## AGL, Uncharacterized protein, Cavia porcellus

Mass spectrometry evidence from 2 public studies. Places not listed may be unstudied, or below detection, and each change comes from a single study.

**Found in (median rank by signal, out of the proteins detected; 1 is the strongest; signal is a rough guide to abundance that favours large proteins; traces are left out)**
  retina; no. 21 of 6600 (1 study)
  choroid; no. 180 of 6700 (1 study)
  sclera; no. 490 of 6100 (1 study)
  cochlea; no. 410 of 1300 (1 study)